Mob1a – MOB kinase activator 1A in Rattus norvegicus

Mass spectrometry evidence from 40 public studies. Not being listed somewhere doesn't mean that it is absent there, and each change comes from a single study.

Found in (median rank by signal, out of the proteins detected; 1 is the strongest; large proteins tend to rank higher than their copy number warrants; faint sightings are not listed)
  urine; no. 550 of 1900 (1 study)
  thymus; no. 960 of 3800 (1 study)
  NR8383 cells; no. 940 of 3700 (2 studies, 910 to 970)
  RCS cells; no. 1100 of 3400 (1 study)
  spleen; no. 1100 of 2600 (1 study)
  astrocytes; no. 1400 of 3700 (1 study)
  INS-1 cells; no. 1600 of 5000 (1 study)
  NR8383 macrophages; no. 860 of 1300 (1 study)
  submandibular gland; no. 1600 of 4700 (1 study)
  PC12 cells; no. 1400 of 2900 (2 studies, 1100 to 1600)
  cardiomyocytes; no. 1500 of 3500 (2 studies, 1400 to 1700)
  kidney; no. 1900 of 5100 (5 studies, 1800 to 3400)
  INS-1 832/13 cells; no. 1600 of 3200 (1 study)
  heart left ventricle; no. 1500 of 2800 (1 study)
  INS-1E cells; no. 1400 of 2500 (1 study)
  cardiac fibroblasts; no. 1600 of 2800 (1 study)
  glomerulus; no. 2400 of 6200 (1 study)
  left atrium; no. 2400 of 5600 (1 study)
  primitive heart tube; no. 2700 of 7100 (1 study)
  right atrium; no. 2500 of 5700 (1 study)
  spinal cord; no. 2400 of 4900 (3 studies, 2000 to 4500)
  cerebellar white matter; no. 2400 of 4900 (1 study)
  left ventricle; no. 2500 of 5400 (1 study)
  right ventricle; no. 2600 of 5300 (1 study)
  lung; no. 2600 of 5100 (3 studies, 1100 to 3300)
  testis; no. 2400 of 4200 (2 studies, 1600 to 3100)
  kidney tubules; no. 2900 of 5900 (1 study)
  atrial cardiomyocytes; no. 2500 of 4400 (1 study)
  lateral septum; no. 2400 of 3800 (1 study)
  cultured neuronal cells; no. 3000 of 6300 (1 study)
  heart primordium; no. 3300 of 7200 (1 study)
  heart; no. 2700 of 4600 (3 studies, 2500 to 3000)
  trigeminal ganglion; no. 2800 of 4800 (1 study)
  cerebellum molecular layer; no. 2900 of 5100 (1 study)
  hippocampus; no. 3200 of 6400 (2 studies, 2700 to 3700)
  cortical neurons; no. 3100 of 4700 (1 study)
  bone marrow mesenchymal stromal cells; no. 4600 of 7300 (1 study)

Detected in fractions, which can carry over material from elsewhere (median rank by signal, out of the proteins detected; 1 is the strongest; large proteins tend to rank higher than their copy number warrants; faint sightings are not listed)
  NCI-H358 cells in decellularized lung scaffold, extracellular matrix extract (Homo sapiens with Rattus norvegicus); no. 600 of 3000 (1 study)

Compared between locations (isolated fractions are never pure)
  kidney vs lung [Rattus norvegicus]: 2.5× lower (n=8, technical repeats)

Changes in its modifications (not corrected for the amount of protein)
  T35 phosphorylation (Q3T1J9): aripiprazole vs untreated [differentiated rat L6 myotubes]: 1.8× higher (n=4)
  T35 phosphorylation (Q3T1J9): hyperosmotic stress vs untreated [differentiated rat L6 myotubes]: 1.7× higher (n=3)